**PELO (Protein pelota homolog), Bos taurus**

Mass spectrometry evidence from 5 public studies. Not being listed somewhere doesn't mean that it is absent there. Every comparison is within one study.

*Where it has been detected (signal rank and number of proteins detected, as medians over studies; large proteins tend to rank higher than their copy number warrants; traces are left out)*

- MDBK cells: no. 1900 of 3100 (1 study)
- MDBK cells (Bos taurus with Caprine alphaherpesvirus 1): no. 2000 of 3100 (1 study)
- myoblasts: no. 2600 of 4800 (1 study)
- kidney: no. 3000 of 5200 (1 study)

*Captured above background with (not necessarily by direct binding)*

- MCP21 (anti-alpha2) pull-down vs OX8 control antibody pull-down, in immunoprecipitates from bovine testis: 12× (n=4)
- anti-alpha4s pull-down vs OX8 control antibody pull-down, in immunoprecipitates from bovine testis: 11× (n=4)

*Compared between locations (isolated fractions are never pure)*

- ovarian cortex vs ovarian medulla, in Bos taurus decellularized extracellular matrix: 1.7× higher (n=10)